Mycobacterium tuberculosis Rv0120c (Elongation factor G-like protein)

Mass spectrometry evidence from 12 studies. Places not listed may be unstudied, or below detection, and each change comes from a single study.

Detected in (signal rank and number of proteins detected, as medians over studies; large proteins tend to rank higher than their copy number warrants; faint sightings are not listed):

- cultured cells  no. 420 of 2000 (11 studies, middle half 240 to 760)

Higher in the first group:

- acid stress pH 4.5 vs pH 6.5 [culture filtrate of Mycobacterium tuberculosis clinical isolate S169 cultures]: 2.5× (n=3)

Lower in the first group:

- corramycin (0.125x MIC, 5 d) vs DMSO [Mycobacterium tuberculosis H37Ra cells grown in 7H9 medium with OADC]: 3.2× (n=4)